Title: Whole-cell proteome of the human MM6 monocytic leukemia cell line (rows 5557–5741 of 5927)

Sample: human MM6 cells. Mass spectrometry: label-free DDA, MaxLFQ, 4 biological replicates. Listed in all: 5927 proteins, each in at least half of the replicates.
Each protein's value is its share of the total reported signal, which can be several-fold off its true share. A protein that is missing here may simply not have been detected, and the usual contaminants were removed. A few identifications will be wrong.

Zinc finger and BTB domain-containing protein 14 (ZBTB14) [O43829]: 4 ppm; KAT8 regulatory NSL complex subunit 1 (KANSL1) [Q7Z3B3]: 4 ppm; ATP synthase subunit s, mitochondrial (DMAC2L) [Q99766]: 4 ppm; N-sulphoglucosamine sulphohydrolase (SGSH) [P51688]: 4 ppm; Paired amphipathic helix protein Sin3b (SIN3B) [O75182]: 4 ppm; PHD finger protein 19 (PHF19) [Q5T6S3]: 4 ppm; C-type lectin domain family 2 member B (CLEC2B) [Q92478]: 4 ppm; Paxillin (PXN) [P49023]: 3.9 ppm; Ganglioside-induced differentiation-associated protein 1 (GDAP1) [Q8TB36]: 3.9 ppm; Outer dense fiber protein 2 (ODF2) [Q5BJF6]: 3.9 ppm; MTOR-associated protein MEAK7 (MEAK7) [Q6P9B6]: 3.9 ppm; Protein FAM193A (FAM193A) [P78312]: 3.9 ppm; von Willebrand factor A domain-containing protein 5A (VWA5A) [O00534]: 3.9 ppm; Protein C-mannosyl-transferase DPY19L1 (DPY19L1) [Q2PZI1]: 3.9 ppm; Active regulator of SIRT1 (RPS19BP1) [Q86WX3]: 3.9 ppm; Krev interaction trapped protein 1 (KRIT1) [O00522]: 3.9 ppm; Polyamine deacetylase HDAC10 (HDAC10) [Q969S8]: 3.9 ppm; Target of rapamycin complex 2 subunit MAPKAP1 (MAPKAP1) [Q9BPZ7]: 3.9 ppm; P2X purinoceptor 4 (P2RX4) [Q99571]: 3.9 ppm; Nuclear transcription factor Y subunit alpha (NFYA) [P23511]: 3.9 ppm; DNA-directed RNA polymerase II subunit GRINL1A (GCOM1) [H8Y6P7]: 3.8 ppm; Zinc finger CCHC domain-containing protein 2 (ZCCHC2) [Q9C0B9]: 3.8 ppm; Natural cytotoxicity triggering receptor 3 ligand 1 (NCR3LG1) [Q68D85]: 3.8 ppm; Melanoma antigen preferentially expressed in tumors (PRAME) [P78395]: 3.8 ppm; Mucosa-associated lymphoid tissue lymphoma translocation protein 1 (MALT1) [Q9UDY8]: 3.8 ppm; 5-taurinomethyluridine-[tRNA] synthase subunit GTPB3, mitochondrial (GTPBP3) [Q969Y2]: 3.8 ppm; Trinucleotide repeat-containing gene 6C protein (TNRC6C) [Q9HCJ0]: 3.8 ppm; SPRY domain-containing protein 4 (SPRYD4) [Q8WW59]: 3.8 ppm; tRNA (cytosine(72)-C(5))-methyltransferase NSUN6 (NSUN6) [Q8TEA1]: 3.8 ppm.
GNB2L1 [D6RF23]: 3.8 ppm; Splicing factor ESS-2 homolog (ESS2) [Q96DF8]: 3.8 ppm; O-phosphoseryl-tRNA(Sec) selenium transferase (SEPSECS) [Q9HD40]: 3.8 ppm; Poly(A) RNA polymerase GLD2 (TENT2) [Q6PIY7]: 3.8 ppm; Zinc finger and BTB domain-containing protein 2 (ZBTB2) [Q8N680]: 3.8 ppm; Stonin-2 (STON2) [Q8WXE9]: 3.8 ppm; COX assembly mitochondrial protein 2 homolog (CMC2) [Q9NRP2]: 3.8 ppm; Dol-P-Glc:Glc(2)Man(9)GlcNAc(2)-PP-Dol alpha-1,2-glucosyltransferase (ALG10/ALG10B) [Q5BKT4]: 3.8 ppm; Krueppel-like factor 13 (KLF13) [Q9Y2Y9]: 3.8 ppm; tRNA pseudouridine synthase-like 1 (PUSL1) [Q8N0Z8]: 3.8 ppm; Cyanocobalamin reductase / alkylcobalamin dealkylase (MMACHC) [Q9Y4U1]: 3.8 ppm; Transmembrane protein 120A (TMEM120A) [Q9BXJ8]: 3.8 ppm; Activating transcription factor 7-interacting protein 1 (ATF7IP) [Q6VMQ6]: 3.7 ppm; Protein cereblon (CRBN) [Q96SW2]: 3.7 ppm; Opioid growth factor receptor-like protein 1 (OGFRL1) [Q5TC84]: 3.7 ppm; Ganglioside-induced differentiation-associated protein 2 (GDAP2) [Q9NXN4]: 3.7 ppm; Protein FAM8A1 (FAM8A1) [Q9UBU6]: 3.7 ppm; Catechol O-methyltransferase domain-containing protein 1 (COMTD1) [Q86VU5]: 3.7 ppm; Citramalyl-CoA lyase, mitochondrial (CLYBL) [Q8N0X4]: 3.7 ppm; Very long chain fatty acid elongase 1 (ELOVL1) [Q9BW60]: 3.7 ppm; Polyamine-transporting ATPase 13A3 (ATP13A3) [Q9H7F0]: 3.7 ppm; Sortilin (SORT1) [Q99523]: 3.7 ppm; CMRF35-like molecule 1 (CD300LF) [Q8TDQ1]: 3.7 ppm; Nesprin-2 (SYNE2) [Q8WXH0]: 3.6 ppm; ADP-ribosylation factor-like protein 2-binding protein (ARL2BP) [Q9Y2Y0]: 3.6 ppm; Mothers against decapentaplegic homolog 5 (SMAD5) [Q99717]: 3.6 ppm; Serine/threonine-protein kinase D3 (PRKD3) [O94806]: 3.6 ppm; Probable proline--tRNA ligase, mitochondrial (PARS2) [Q7L3T8]: 3.6 ppm; Mitochondrial transcription rescue factor 1 (MTRES1) [Q9P0P8]: 3.6 ppm.
Nuclease EXOG, mitochondrial (EXOG) [Q9Y2C4]: 3.5 ppm; Serine/threonine-protein kinase 11-interacting protein (STK11IP) [Q8N1F8]: 3.5 ppm; Beta-adducin (ADD2) [P35612]: 3.5 ppm; Tumor necrosis factor receptor superfamily member 1B (TNFRSF1B) [P20333]: 3.5 ppm; Ankyrin repeat domain-containing protein 39 (ANKRD39) [Q53RE8]: 3.5 ppm; tRNA 2'-phosphotransferase 1 (TRPT1) [Q86TN4]: 3.5 ppm; Lysine-specific demethylase 2B (KDM2B) [Q8NHM5]: 3.5 ppm; Ras-related protein Rab-33B (RAB33B) [Q9H082]: 3.5 ppm; Occludin (OCLN) [Q16625]: 3.5 ppm; CREB-regulated transcription coactivator 1 (CRTC1) [Q6UUV9]: 3.5 ppm; Ran guanine nucleotide release factor (RANGRF) [Q9HD47]: 3.5 ppm; Ran-binding protein 6 (RANBP6) [O60518]: 3.5 ppm; ADP-ribosylation factor-related protein 1 (ARFRP1) [Q13795]: 3.5 ppm; PHD finger protein 21A (PHF21A) [Q96BD5]: 3.5 ppm; Alpha-ketoglutarate-dependent dioxygenase alkB homolog 7, mitochondrial (ALKBH7) [Q9BT30]: 3.5 ppm; PHD finger protein 23 (PHF23) [Q9BUL5]: 3.5 ppm; Protein FAM117B (FAM117B) [Q6P1L5]: 3.5 ppm; Intermembrane lipid transfer protein VPS13B (VPS13B) [Q7Z7G8]: 3.5 ppm; NADH dehydrogenase (ubiquinone) complex I, assembly factor 6 (NDUFAF6) [Q330K2]: 3.4 ppm; Carbohydrate sulfotransferase 13 (CHST13) [Q8NET6]: 3.4 ppm; Zinc finger protein 668 (ZNF668) [Q96K58]: 3.4 ppm; Forkhead box protein P4 (FOXP4) [Q8IVH2]: 3.4 ppm; Ras-related protein Rab-37 (RAB37) [Q96AX2]: 3.4 ppm; Mpv17-like protein 2 (MPV17L2) [Q567V2]: 3.4 ppm; Transcription termination factor 3, mitochondrial (MTERF3) [Q96E29]: 3.4 ppm; Endoribonuclease YbeY (YBEY) [P58557]: 3.4 ppm; Low affinity immunoglobulin gamma Fc region receptor II-a (FCGR2A) [P12318]: 3.4 ppm; NACHT, LRR and PYD domains-containing protein 3 (NLRP3) [Q96P20]: 3.4 ppm; Sideroflexin-2 (SFXN2) [Q96NB2]: 3.4 ppm.
Transmembrane channel-like protein 6 (TMC6) [Q7Z403]: 3.4 ppm; Receptor-type tyrosine-protein phosphatase eta (PTPRJ) [Q12913]: 3.4 ppm; ORM1-like protein 2 (ORMDL2) [Q53FV1]: 3.4 ppm; Inositol hexakisphosphate kinase 1 (IP6K1) [Q92551]: 3.4 ppm; Zinc finger CCCH domain-containing protein 8 (ZC3H8) [Q8N5P1]: 3.4 ppm; Protein arginine N-methyltransferase 6 (PRMT6) [Q96LA8]: 3.3 ppm; Protein diaphanous homolog 3 (DIAPH3) [Q9NSV4]: 3.3 ppm; BEN domain-containing protein 3 (BEND3) [Q5T5X7]: 3.3 ppm; Phosphatidylglycerophosphatase and protein-tyrosine phosphatase 1 (PTPMT1) [Q8WUK0]: 3.3 ppm; Protein-associating with the carboxyl-terminal domain of ezrin (SCYL3) [Q8IZE3]: 3.3 ppm; Ubiquitin-conjugating enzyme E2 J2 (UBE2J2) [Q8N2K1]: 3.3 ppm; Kunitz-type protease inhibitor 1 (SPINT1) [O43278]: 3.3 ppm; Holliday junction recognition protein (HJURP) [Q8NCD3]: 3.3 ppm; Scavenger receptor class A member 5 (SCARA5) [Q6ZMJ2]: 3.3 ppm; Interferon-induced transmembrane protein 3 (IFITM3) [Q01628]: 3.3 ppm; Phosphatidylinositol 4-kinase type 2-beta (PI4K2B) [Q8TCG2]: 3.3 ppm; Protein YIPF3 (YIPF3) [Q9GZM5]: 3.3 ppm; Cyclin-Y (CCNY) [Q8ND76]: 3.2 ppm; Kelch repeat and BTB domain-containing protein 4 (KBTBD4) [Q9NVX7]: 3.2 ppm; Roundabout homolog 2 (ROBO2) [Q9HCK4]: 3.2 ppm; Dehydrogenase/reductase SDR family member 6 (BDH2) [Q9BUT1]: 3.2 ppm; Merlin (NF2) [P35240]: 3.2 ppm; Tight junction protein 2 (TJP2) [Q9UDY2]: 3.2 ppm; Sodium channel modifier 1 (SCNM1) [Q9BWG6]: 3.2 ppm; Plasminogen receptor (KT) (PLGRKT) [Q9HBL7]: 3.2 ppm; Potassium voltage-gated channel subfamily A member 3 (KCNA3) [P22001]: 3.2 ppm; HAUS augmin-like complex subunit 3 (HAUS3) [Q68CZ6]: 3.2 ppm; Calcium uniporter regulatory subunit MCUb, mitochondrial (MCUB) [Q9NWR8]: 3.2 ppm; ELL-associated factor 2 (EAF2) [Q96CJ1]: 3.2 ppm.
Casein kinase I isoform epsilon (CSNK1E) [P49674]: 3.1 ppm; THAP domain-containing protein 11 (THAP11) [Q96EK4]: 3.1 ppm; Genetic suppressor element 1 (GSE1) [Q14687]: 3.1 ppm; Unconventional myosin-VI (MYO6) [Q9UM54]: 3.1 ppm; Disintegrin and metalloproteinase domain-containing protein 15 (ADAM15) [Q13444]: 3.1 ppm; Tripartite motif-containing protein 14 (TRIM14) [Q14142]: 3.1 ppm; Protein sprouty homolog 2 (SPRY2) [O43597]: 3.1 ppm; Sentrin-specific protease 6 (SENP6) [Q9GZR1]: 3.1 ppm; Myeloid leukemia factor 2 (MLF2) [Q15773]: 3.1 ppm; S-adenosylmethionine decarboxylase proenzyme (AMD1) [P17707]: 3.1 ppm; Tripartite motif-containing protein 59 (TRIM59) [Q8IWR1]: 3.1 ppm; NADH-ubiquinone oxidoreductase chain 1 (MT-ND1) [P03886]: 3 ppm; Transforming growth factor beta activator LRRC33 (NRROS) [Q86YC3]: 3 ppm; Protein tweety homolog 3 (TTYH3) [Q9C0H2]: 3 ppm; Disintegrin and metalloproteinase domain-containing protein 9 (ADAM9) [Q13443]: 3 ppm; Reticulophagy regulator 2 (RETREG2) [Q8NC44]: 3 ppm; Nuclear factor 1 X-type (NFIX) [Q14938]: 3 ppm; tRNA (carboxymethyluridine(34)-5-O)-methyltransferase ALKBH8 (ALKBH8) [Q96BT7]: 3 ppm; Endonuclease 8-like 3 (NEIL3) [Q8TAT5]: 3 ppm; Corrinoid adenosyltransferase MMAB (MMAB) [Q96EY8]: 3 ppm; AF4/FMR2 family member 1 (AFF1) [P51825]: 3 ppm; Formin-like protein 2 (FMNL2) [Q96PY5]: 3 ppm; Transmembrane protein 222 (TMEM222) [Q9H0R3]: 3 ppm; Nucleoside diphosphate kinase 6 (NME6) [O75414]: 3 ppm; Serine incorporator 3 (SERINC3) [Q13530]: 2.9 ppm; RNA-binding region-containing protein 3 (RNPC3) [Q96LT9]: 2.9 ppm; tRNA-splicing endonuclease subunit Sen34 (TSEN34) [Q9BSV6]: 2.9 ppm; CCAAT/enhancer-binding protein gamma (CEBPG) [P53567]: 2.9 ppm; Disabled homolog 2 (DAB2) [P98082]: 2.9 ppm.
Delta(14)-sterol reductase TM7SF2 (TM7SF2) [O76062]: 2.9 ppm; Plasma membrane ascorbate-dependent reductase CYBRD1 (CYBRD1) [Q53TN4]: 2.9 ppm; HAUS augmin-like complex subunit 2 (HAUS2) [Q9NVX0]: 2.9 ppm; Nucleolar protein 4-like (NOL4L) [Q96MY1]: 2.9 ppm; Nuclear receptor coactivator 4 (NCOA4) [Q13772]: 2.9 ppm; Transmembrane channel-like protein 8 (TMC8) [Q8IU68]: 2.9 ppm; Cytochrome c oxidase assembly protein COX16 homolog, mitochondrial (COX16) [Q9P0S2]: 2.9 ppm; Selenoprotein S (SELENOS) [Q9BQE4]: 2.9 ppm; Ubiquitin carboxyl-terminal hydrolase 28 (USP28) [Q96RU2]: 2.8 ppm; ADP-ribosylation factor-like protein 11 (ARL11) [Q969Q4]: 2.8 ppm; Receptor-interacting serine/threonine-protein kinase 2 (RIPK2) [O43353]: 2.8 ppm; Acyl-CoA:lysophosphatidylglycerol acyltransferase 1 (LPGAT1) [Q92604]: 2.8 ppm; Methyltransferase HEMK2 (HEMK2) [Q9Y5N5]: 2.8 ppm; Phosphopantothenoylcysteine decarboxylase (PPCDC) [Q96CD2]: 2.8 ppm; Probable ATP-dependent RNA helicase DDX60-like (DDX60L) [Q5H9U9]: 2.8 ppm; BTB/POZ domain-containing protein 2 (BTBD2) [Q9BX70]: 2.8 ppm; Alpha-1,2-mannosyltransferase ALG9 (ALG9) [Q9H6U8]: 2.8 ppm; Glucocorticoid modulatory element-binding protein 1 (GMEB1) [Q9Y692]: 2.8 ppm; Kelch domain-containing protein 3 (KLHDC3) [Q9BQ90]: 2.8 ppm; Lysine-specific demethylase 4B (KDM4B) [O94953]: 2.8 ppm; Serine/threonine-protein kinase Nek3 (NEK3) [P51956]: 2.8 ppm; ATP-dependent DNA helicase Q4 (RECQL4) [O94761]: 2.8 ppm; Nonsense-mediated mRNA decay factor SMG5 (SMG5) [Q9UPR3]: 2.8 ppm; Transcription factor E2F6 (E2F6) [O75461]: 2.8 ppm; Probable ribonuclease ZC3H12D (ZC3H12D) [A2A288]: 2.7 ppm; Sialidase-3 (NEU3) [Q9UQ49]: 2.7 ppm; Galectin-related protein (LGALSL) [Q3ZCW2]: 2.7 ppm; Glucose-induced degradation protein 4 homolog (GID4) [Q8IVV7]: 2.7 ppm; 5-oxoprolinase (OPLAH) [O14841]: 2.7 ppm.
Fibrosin-1-like protein (FBRSL1) [Q9HCM7]: 2.7 ppm; rRNA N(6)-adenosine-methyltransferase METTL5 (METTL5) [Q9NRN9]: 2.7 ppm; RPA-interacting protein (RPAIN) [Q86UA6]: 2.7 ppm; N-acetylglucosamine-6-phosphate deacetylase (AMDHD2) [Q9Y303]: 2.7 ppm; Low-density lipoprotein receptor (LDLR) [P01130]: 2.7 ppm; Outer kinetochore KNL1 complex subunit KNL1 (KNL1) [Q8NG31]: 2.7 ppm; SLIT-ROBO Rho GTPase-activating protein 1 (SRGAP1) [Q7Z6B7]: 2.7 ppm; Zinc finger protein with KRAB and SCAN domains 8 (ZKSCAN8) [Q15776]: 2.7 ppm; Fermitin family homolog 1 (FERMT1) [Q9BQL6]: 2.7 ppm; Prostaglandin F2 receptor negative regulator (PTGFRN) [Q9P2B2]: 2.7 ppm; Proline-rich protein 3 (PRR3) [P79522]: 2.7 ppm.